## Trypanosoma cruzi ER membrane protein complex subunit 7 beta-sandwich domain-containing protein (Tc00.1047053472777.20) [Q4CMH4]

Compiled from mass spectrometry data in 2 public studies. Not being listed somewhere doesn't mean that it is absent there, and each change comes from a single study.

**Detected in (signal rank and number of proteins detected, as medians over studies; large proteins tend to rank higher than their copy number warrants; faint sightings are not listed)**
cultured cells — no. 720 of 1900 (1 study)
amastigotes — no. 1400 of 4700 (1 study)
epimastigotes — no. 2000 of 7500 (1 study)
trypomastigotes — no. 2200 of 3400 (1 study)